**Lipids detected in wild-type mouse skeletal muscle by negative-mode LC-MS/MS (1 to 193 of 387)**

Skeletal muscle from young adult male wild-type C57BL/6J mice was extracted and analysed by reversed-phase LC-MS/MS in negative ion mode, with annotation in MS-DIAL. Negative mode favours phosphatidylethanolamines, phosphatidylinositols, cardiolipins, ceramides and free fatty acids. The mice were controls for a Fads2 (delta-6 desaturase) knockout.

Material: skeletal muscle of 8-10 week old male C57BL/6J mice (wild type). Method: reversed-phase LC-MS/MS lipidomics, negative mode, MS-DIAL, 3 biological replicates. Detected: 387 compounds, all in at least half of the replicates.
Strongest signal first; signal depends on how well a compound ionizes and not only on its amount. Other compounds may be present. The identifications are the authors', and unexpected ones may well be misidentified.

PE 18:0_22:6; PC 16:0_22:6; PE 16:0_22:6; FA 16:0; PI 18:0_20:4; Cer 18:1;O2/18:0; PC 16:0_18:1; PE 18:1_22:6; FA 18:1; PC 18:0_22:6; PG 16:0_18:1; PC 16:0_20:4; PE O-16:1/22:6; PI 18:0_22:6.
PE 18:2_22:6; PC 16:0_18:2; PE 18:0_20:4; Cer 18:1;O2/24:1; PS 18:0_22:6; LPC 16:0; PC 16:0_22:5; FA 18:2; PC 16:0_16:0; PE O-18:1/22:6; PC 16:0_16:1; PE 22:5_22:6; PE O-18:2/22:6; CL 18:1_18:2_18:2_18:2.
PI 18:0_22:5; PI 18:1_20:4; PE O-16:1/22:5; PE O-16:1/18:1; CL 18:2_18:2_18:2_18:2; PE 16:0_22:5; PI 18:0_20:3; Cer 18:1;O2/23:0; HexCer 16:1;O2/26:0;O; Cer 18:1;O2/24:0; CL 18:2_18:2_18:2_20:3; LPE 18:0; PE 18:0_22:5; SM 18:1;O2/16:0.
PC 16:0_20:3; FA 22:6; PS 18:0_22:5; PC 14:0_16:0; SM 18:1;O2/24:0; PE 18:0_18:2; PC 16:0_20:5; PI 16:0_22:6; LPC 18:0; CL 18:2_18:2_18:2_22:6; CL 18:1_18:2_18:2_22:6; SM 18:1;O2/18:0; PC 18:0_18:1; CL 18:1_18:2_18:1_18:2.
PC 18:0_20:4; PE 16:1_22:6; PC O-16:1/22:6; SM 18:1;O2/24:1; HexCer 42:1;O2; PE O-18:3_22:6; PI 16:0_20:4; PC 18:1_22:6; PC 18:1_18:2; PC 18:2_20:4; PS 18:0_18:1; PC 18:2_18:2; PE O-16:1/20:4; Cer 18:1;O2/22:0.
PG 16:0_18:2; PI 18:0_18:2; PE 16:0_20:4; PC 16:0_20:2; CL 18:1_18:2_18:2_20:3; Cer 18:2;O2/18:0; LPE 16:0; CL 18:1_18:2_18:2_20:5; PC 18:0_18:2; PC 16:1_18:2; PE 22:4_22:6; Cer 18:2;O2/23:0; PC 17:0_22:6; PG 18:0_18:2.
FA 16:1; PS 22:5_22:6; PC 18:0_20:3; CL 18:1_18:2_18:1_20:3; CL 16:1_18:2_18:2_22:6; PC 18:0_22:5; PC 15:0_22:6; PE 16:0_18:2; PI 18:1_22:6; FA 22:5; LPE 22:6; FA 20:4; PE O-18:1/22:5; PI 16:0_16:0.
PG 16:0_16:0; CL 16:1_18:1_18:2_18:2; PE 18:1_18:2; PE 19:0_22:6; PE 20:3_22:6; PE O-18:2/18:1; PC 16:0_18:0; FA 20:1; PS 16:0_22:6; PE 16:0_18:1; CL 16:1_18:2_18:2_18:2; Cer 18:1;O2/16:0; PI 18:1_18:2; OxPC 16:0_22:6+2O.
LPC 22:6; LPE 18:1; CL 36:4_42:11; FA 17:0; CL 38:6_40:8; PE O-18:1/18:1; PE 18:0_18:1; PC 16:0_17:1; HexCer 21:0;O2/19:1;O; Cer 18:2;O2/24:1; SM 18:1;O2/22:0; PE O-18:2/22:5; PS 18:1_22:6; Cer 18:1;O2/19:0.
PC 18:2_22:5; CL 16:0_18:2_18:1_18:2; PE O-18:1/20:4; PE 17:0_22:6; PE 18:1_22:5; PC O-16:0/22:6; SM 18:1;O2/24:2; LPC 18:2; SM 18:1;O2/23:0; PE 22:1_22:6; PC 14:0_18:2; PI 18:1_22:5; PG 18:0_18:1; PE 20:1_22:6.
PE 20:5_22:6; FA 20:5; CL 38:4_40:8; PC 16:2_22:6; PE 18:2_18:2; PC 18:1_22:5; PE O-17:1/22:6; PC 24:0_20:4; PE O-16:1/18:2; PS 18:0_18:2; LPE O-16:1; PG 18:1_18:2; Cer 17:1;O2/18:0; PC 17:1_22:6.
PE 22:6_24:6; PE O-18:2/18:2; CL 18:2_22:6_18:2_22:6; PC 16:1_22:5; PE 18:0_20:3; Cer 18:0;O2/18:0; PS 18:0_20:4; PI 18:0_18:1; OxPC 16:0_18:2+2O; GM3 36:1;O2; PC O-18:1/16:0; LPC 18:1; FA 18:3; PI 17:0_20:4.
HexCer 18:1;O2/24:1; CL 16:0_18:1_18:1_18:2; PE 24:5_22:6; PC 18:2_20:2; Cer 20:0;O2/18:0; PC 15:0_22:5; PC 19:0_22:6; PE 18:3_22:6; LPS 18:0; PC 18:0_20:2; PE 17:1_22:6; PE 20:2_22:6; CL 18:2_18:2_18:2_18:3; PC 16:0_19:1.
PG 18:0_22:6; FA 20:2; PS 42:9; FA 20:3; PC 14:0_20:4; PE 18:0_22:4; PG 16:0_22:6; OxPC 16:0_22:6+1O; SM 38:1;O2; SHexCer 42:1;O2; PG 16:0_18:0.

Docosahexaenoate-rich phospholipids dominate the top, led by PE 18:0_22:6 and PC 16:0_22:6, a known feature of mouse skeletal muscle membranes. Cardiolipins with linoleate chains, including tetralinoleoyl CL 18:2_18:2_18:2_18:2, reflect the tissue's high mitochondrial content.